== Bacillus subtilis rsmG Ribosomal RNA small subunit methyltransferase G ==

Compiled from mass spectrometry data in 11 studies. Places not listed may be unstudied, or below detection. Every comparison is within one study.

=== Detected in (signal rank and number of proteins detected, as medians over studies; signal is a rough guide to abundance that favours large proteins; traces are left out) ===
• cultured cells — rank 520 of 1700 (7 studies, 150 to 830)
• spores — rank 660 of 1500 (2 studies, 630 to 700)
• pellicle biofilm — rank 880 of 2500 (1 study)
• spores and germinating cells — rank 700 of 1500 (1 study)

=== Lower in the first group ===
• 20 h vs 8 h of biofilm growth [pellicle biofilm of Bacillus subtilis NCIB 3610]: 1.8x (n=3)
• 32 h vs 8 h of biofilm growth [pellicle biofilm of Bacillus subtilis NCIB 3610]: 1.6x (n=3)